**Homo sapiens SPO11, Meiotic recombination protein SPO11**

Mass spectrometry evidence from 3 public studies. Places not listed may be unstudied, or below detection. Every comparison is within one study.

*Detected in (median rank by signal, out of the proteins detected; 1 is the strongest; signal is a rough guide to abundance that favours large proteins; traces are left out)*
HMC3 cells  #3100 of 8200 (1 study)
Jurkat cells  #4600 of 7500 (1 study)
SK-MEL-2 cells  #5000 of 8000 (1 study)

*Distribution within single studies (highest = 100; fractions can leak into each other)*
Jurkat cells 100, SK-MEL-2 cells 43

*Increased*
late basophilic stage vs proerythroblast/early basophilic stage — FACS-sorted erythroid cells from in vitro differentiation of human CD34+ hematopoietic stem and progenitor cells — 1.6-fold (n=4)
polychromatophilic stage vs late basophilic stage — FACS-sorted erythroid cells from in vitro differentiation of human CD34+ hematopoietic stem and progenitor cells — 1.7-fold (n=4)